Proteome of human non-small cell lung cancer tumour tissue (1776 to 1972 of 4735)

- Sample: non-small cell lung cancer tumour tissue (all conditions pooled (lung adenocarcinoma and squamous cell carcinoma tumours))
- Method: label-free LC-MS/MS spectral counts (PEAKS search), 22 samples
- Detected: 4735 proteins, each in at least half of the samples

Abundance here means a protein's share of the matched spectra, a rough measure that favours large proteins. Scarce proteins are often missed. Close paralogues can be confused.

Epithelial cell adhesion molecule (EPCAM): 0.015%; CUGBP Elav-like family member 2 (CELF2): 0.015%, seen in 20 of 22; Anamorsin (CIAPIN1): 0.015%; DNA replication licensing factor MCM4 (MCM4): 0.015%, seen in 18 of 22; 5'-nucleotidase domain-containing protein 1 (NT5DC1): 0.015%; Interferon-inducible double-stranded RNA-dependent protein kinase activator A (PRKRA): 0.015%; Syntaxin-7 (STX7): 0.015%; U6 snRNA-associated Sm-like protein LSm8 (LSM8): 0.015%; AMP deaminase 3 (AMPD3): 0.015%, seen in 21 of 22; Serine/threonine-protein phosphatase 2A 56 kDa regulatory subunit delta isoform (PPP2R5D): 0.015%; Phospholipid hydroperoxide glutathione peroxidase GPX4 (GPX4): 0.014%; Stimulator of interferon genes protein (STING1): 0.014%, seen in 21 of 22; Nuclear pore glycoprotein p62 (NUP62): 0.014%; Transmembrane emp24 domain-containing protein 4 (TMED4): 0.014%; Acidic leucine-rich nuclear phosphoprotein 32 family member E (ANP32E): 0.014%; NADH dehydrogenase [ubiquinone] 1 beta subcomplex subunit 9 (NDUFB9): 0.014%; Dual E2 ubiquitin-conjugating enzyme/E3 ubiquitin-protein ligase BIRC6 (BIRC6): 0.014%; Opioid growth factor receptor (OGFR): 0.014%; Sorting nexin-27 (SNX27): 0.014%; Methionine adenosyltransferase 2 subunit beta (MAT2B): 0.014%; GTPase IMAP family member 1 (GIMAP1): 0.014%, seen in 21 of 22; E3 ubiquitin-protein ligase TRIP12 (TRIP12): 0.014%; Inositol 1,4,5-trisphosphate-gated calcium channel ITPR2 (ITPR2): 0.014%; Exocyst complex component 1 (EXOC1): 0.014%.
Bactericidal permeability-increasing protein (BPI): 0.014%; Thiol S-methyltransferase TMT1A (TMT1A): 0.014%; Eosinophil peroxidase (EPX): 0.014%, seen in 19 of 22; Regulator of microtubule dynamics protein 1 (RMDN1): 0.014%; NBAS subunit of NRZ tethering complex (NBAS): 0.014%; Neutrophil elastase (ELANE): 0.014%; Napsin-A (NAPSA): 0.014%; Neutrophil gelatinase-associated lipocalin (LCN2): 0.014%; Serine/threonine-protein kinase 4 (STK4): 0.014%; Ethylmalonyl-CoA decarboxylase (ECHDC1): 0.014%; Actin-like protein 6A (ACTL6A): 0.014%; Dipeptidyl peptidase 9 (DPP9): 0.014%; DNA-directed RNA polymerase II subunit RPB1 (POLR2A): 0.014%, seen in 21 of 22; Rho GTPase-activating protein 25 (ARHGAP25): 0.014%; Thioredoxin domain-containing protein 12 (TXNDC12): 0.014%; Signal transducing adapter molecule 1 (STAM): 0.014%; Double-stranded RNA-binding protein Staufen homolog 1 (STAU1): 0.014%; Stromal cell-derived factor 2-like protein 1 (SDF2L1): 0.014%; Putative divalent cation/proton antiporter TMEM165 (TMEM165): 0.014%; Regulator of microtubule dynamics protein 3 (RMDN3): 0.014%; Insulin-like growth factor 2 mRNA-binding protein 2 (IGF2BP2): 0.014%; VPS35 endosomal protein-sorting factor-like (VPS35L): 0.014%; PITH domain-containing protein 1 (PITHD1): 0.014%; Elongin-C (ELOC): 0.014%.
Histamine N-methyltransferase (HNMT): 0.014%, seen in 21 of 22; Immunoglobulin heavy constant gamma 1 (IGHG1): 0.014%; Actin-binding protein WASF2 (WASF2): 0.014%; 2'-5'-oligoadenylate synthase 2 (OAS2): 0.014%; Ras GTPase-activating protein-binding protein 2 (G3BP2): 0.014%; Small acidic protein (SMAP): 0.014%; Calcium-binding protein 39 (CAB39): 0.014%; Tetratricopeptide repeat protein 1 (TTC1): 0.014%; BAG family molecular chaperone regulator 3 (BAG3): 0.014%, seen in 20 of 22; Calcium-transporting ATPase type 2C member 1 (ATP2C1): 0.014%; Small ribosomal subunit protein eS6 (RPS6): 0.014%; GDP-fucose protein O-fucosyltransferase 1 (POFUT1): 0.014%; Hydroxyacylglutathione hydrolase, mitochondrial (HAGH): 0.014%; DnaJ homolog subfamily C member 10 (DNAJC10): 0.014%; Pyridoxal phosphate homeostasis protein (PLPBP): 0.014%; N-acetylneuraminate lyase (NPL): 0.014%; Malignant T-cell-amplified sequence 1 (MCTS1): 0.014%; 1-phosphatidylinositol 4,5-bisphosphate phosphodiesterase beta-3 (PLCB3): 0.014%; Pyrroline-5-carboxylate reductase 2 (PYCR2): 0.014%, seen in 21 of 22; Complement C1q subcomponent subunit B (C1QB): 0.014%; Lysosomal acid lipase/cholesteryl ester hydrolase (LIPA): 0.014%; Elongation factor G, mitochondrial (GFM1): 0.014%, seen in 20 of 22; Dehydrogenase/reductase SDR family member 6 (BDH2): 0.014%; Guanine nucleotide-binding protein G(i) subunit alpha-3 (GNAI3): 0.014%.
Drebrin (DBN1): 0.014%; Cleavage stimulation factor subunit 3 (CSTF3): 0.014%, seen in 21 of 22; Beta-centractin (ACTR1B): 0.014%; Huntingtin-interacting protein 1 (HIP1): 0.014%; Enoyl-CoA delta isomerase 2 (ECI2): 0.014%; Coagulation factor IX (F9): 0.014%; Protein phosphatase 3 catalytic subunit alpha (PPP3CA): 0.014%; Vinexin (SORBS3): 0.014%, seen in 21 of 22; Serine/threonine-protein kinase 10 (STK10): 0.014%; Large ribosomal subunit protein uL16 (RPL10): 0.014%; Acyl-coenzyme A thioesterase 2, mitochondrial (ACOT2/ACOT1): 0.014%, seen in 21 of 22; Protein DDI1 homolog 2 (DDI2): 0.014%; Mitogen-activated protein kinase 14 (MAPK14): 0.014%; ATP-dependent (S)-NAD(P)H-hydrate dehydratase (NAXD): 0.014%; Ras-related protein Rap-2b (RAP2B): 0.014%; Tumor-associated calcium signal transducer 2 (TACSTD2): 0.014%; AP-3 complex subunit mu-1 (AP3M1): 0.014%; CD9 antigen (CD9): 0.014%; Cysteine and glycine-rich protein 2 (CSRP2): 0.014%, seen in 21 of 22; CapZ-interacting protein (RCSD1): 0.014%; Serine/threonine-protein phosphatase 6 catalytic subunit (PPP6C): 0.014%; Unconventional myosin-Id (MYO1D): 0.014%, seen in 21 of 22; Signal transducer and activator of transcription 6 (STAT6): 0.014%; Myeloblastin (PRTN3): 0.014%.
Protein SGT1 homolog (SUGT1): 0.014%; Rap1 GTPase-GDP dissociation stimulator 1 (RAP1GDS1): 0.014%; Translation initiation factor eIF2B subunit alpha (EIF2B1): 0.014%, seen in 20 of 22; Ectonucleoside triphosphate diphosphohydrolase 1 (ENTPD1): 0.014%; Transformer-2 protein homolog beta (TRA2B): 0.014%; 5-hydroxymethyl-dUMP N-hydrolase (DNPH1): 0.014%; Mimecan (OGN): 0.014%, seen in 20 of 22; Ras-related protein Rap-1A (RAP1A): 0.014%; Secernin-1 (SCRN1): 0.014%; ADP-ribosylation factor GTPase-activating protein 3 (ARFGAP3): 0.014%; Carnitine O-palmitoyltransferase 1, liver isoform (CPT1A): 0.014%; Acyl-protein thioesterase 2 (LYPLA2): 0.014%; GDP-mannose 4,6 dehydratase (GMDS): 0.014%; Epidermal growth factor receptor (EGFR): 0.014%, seen in 20 of 22; Formin-binding protein 1 (FNBP1): 0.014%; Rho GTPase-activating protein 4 (ARHGAP4): 0.014%; Acetyl-coenzyme A synthetase, cytoplasmic (ACSS2): 0.014%; Myotrophin (MTPN): 0.014%; Serine/threonine-protein phosphatase 6 regulatory ankyrin repeat subunit B (ANKRD44): 0.014%, seen in 19 of 22; Caspase-7 (CASP7): 0.014%; CDGSH iron-sulfur domain-containing protein 1 (CISD1): 0.014%; Lysosome-associated membrane glycoprotein 1 (LAMP1): 0.014%; Phospholysine phosphohistidine inorganic pyrophosphate phosphatase (LHPP): 0.014%, seen in 21 of 22; Protein PRRC1 (PRRC1): 0.014%.
Nardilysin (NRDC): 0.014%, seen in 21 of 22; Protein 4.1 (EPB41): 0.014%; Vacuolar protein sorting-associated protein 51 homolog (VPS51): 0.014%; Acyl-coenzyme A thioesterase 13 (ACOT13): 0.014%; Plasma membrane calcium-transporting ATPase 1 (ATP2B1): 0.014%; Insulin-like growth factor-binding protein 7 (IGFBP7): 0.014%; Matrix metalloproteinase-9 (MMP9): 0.014%, seen in 21 of 22; Rho-associated protein kinase 1 (ROCK1): 0.014%, seen in 21 of 22; Tyrosine-protein phosphatase non-receptor type 12 (PTPN12): 0.014%; [Pyruvate dehydrogenase [acetyl-transferring]]-phosphatase 1, mitochondrial (PDP1): 0.014%; Protein DEK (DEK): 0.014%; Beta-2-syntrophin (SNTB2): 0.014%; N-acetylmuramoyl-L-alanine amidase (PGLYRP2): 0.014%; Cleavage and polyadenylation specificity factor subunit 1 (CPSF1): 0.014%, seen in 19 of 22; Probable cytosolic iron-sulfur protein assembly protein CIAO1 (CIAO1): 0.014%; Protein FAM114A2 (FAM114A2): 0.013%; Guanine nucleotide-binding protein subunit alpha-13 (GNA13): 0.013%; Lysophosphatidylserine lipase ABHD12 (ABHD12): 0.013%; Serine--tRNA ligase, mitochondrial (SARS2): 0.013%; Thyroid receptor-interacting protein 11 (TRIP11): 0.013%; Shootin-1 (SHTN1): 0.013%; Exosome complex exonuclease RRP44 (DIS3): 0.013%, seen in 21 of 22; SH3 domain-binding glutamic acid-rich-like protein 3 (SH3BGRL3): 0.013%; Kallistatin (SERPINA4): 0.013%.
Calcium-regulated heat-stable protein 1 (CARHSP1): 0.013%; Sterol-4-alpha-carboxylate 3-dehydrogenase, decarboxylating (NSDHL): 0.013%; Guanine nucleotide-binding protein G(q) subunit alpha (GNAQ): 0.013%; Nuclear receptor-binding protein (NRBP1): 0.013%; Exocyst complex component 7 (EXOC7): 0.013%; Splicing factor U2AF 35 kDa subunit (U2AF1): 0.013%; Protein arginine N-methyltransferase 5 (PRMT5): 0.013%, seen in 20 of 22; NHP2-like protein 1 (SNU13): 0.013%; Gasdermin-D (GSDMD): 0.013%; Voltage-gated potassium channel subunit beta-2 (KCNAB2): 0.013%; Splicing factor 3A subunit 2 (SF3A2): 0.013%; Calcineurin subunit B type 1 (PPP3R1): 0.013%; Probable aminopeptidase NPEPL1 (NPEPL1): 0.013%; Gamma-parvin (PARVG): 0.013%; Vacuolar protein sorting-associated protein 45 (VPS45): 0.013%; Vacuolar protein sorting-associated protein 16 homolog (VPS16): 0.013%; Angiotensin-converting enzyme (ACE): 0.013%; Golgi-associated plant pathogenesis-related protein 1 (GLIPR2): 0.013%; Protein S100-A4 (S100A4): 0.013%; Band 4.1-like protein 1 (EPB41L1): 0.013%, seen in 21 of 22; Vesicle-associated membrane protein-associated protein B/C (VAPB): 0.013%; CDKN2A-interacting protein (CDKN2AIP): 0.013%; Eukaryotic translation initiation factor 3 subunit K (EIF3K): 0.013%; PRKC apoptosis WT1 regulator protein (PAWR): 0.013%.
Large ribosomal subunit protein uL5 (RPL11): 0.013%; Dipeptidyl peptidase 4 (DPP4): 0.013%, seen in 18 of 22; COMM domain-containing protein 9 (COMMD9): 0.013%, seen in 21 of 22; WD repeat and FYVE domain-containing protein 1 (WDFY1): 0.013%; Vacuolar protein sorting-associated protein 28 homolog (VPS28): 0.013%; Signal peptide peptidase (HM13): 0.013%; 5'-nucleotidase (NT5E): 0.013%, seen in 21 of 22; Serine/arginine-rich splicing factor 11 (SRSF11): 0.013%; ATP-binding cassette sub-family D member 3 (ABCD3): 0.013%; IgG receptor FcRn large subunit p51 (FCGRT): 0.013%; Copper transport protein ATOX1 (ATOX1): 0.013%; Keratin, type I cytoskeletal 14 (KRT14): 0.013%, seen in 21 of 22; Diphosphomevalonate decarboxylase (MVD): 0.013%; Serine/arginine-rich splicing factor 3 (SRSF3): 0.013%; Polyadenylate-binding protein 2 (PABPN1): 0.013%, seen in 21 of 22; U1 small nuclear ribonucleoprotein A (SNRPA): 0.013%; Ras-related protein Rab-32 (RAB32): 0.013%, seen in 21 of 22; COP9 signalosome complex subunit 8 (COPS8): 0.013%; Beta-catenin-like protein 1 (CTNNBL1): 0.013%, seen in 21 of 22; CD81 antigen (CD81): 0.013%; PC4 and SFRS1-interacting protein (PSIP1): 0.013%; Mitochondrial dicarboxylate carrier (SLC25A10): 0.013%, seen in 20 of 22; Histone H1.2 (H1-2): 0.013%; U4/U6.U5 tri-snRNP-associated protein 1 (SART1): 0.013%, seen in 21 of 22.
Alpha-galactosidase A (GLA): 0.013%; Unconventional myosin-IXb (MYO9B): 0.013%; Unconventional myosin-If (MYO1F/MYO1E): 0.013%; Fructose-2,6-bisphosphatase TIGAR (TIGAR): 0.013%; Endoplasmic reticulum metallopeptidase 1 (ERMP1): 0.013%.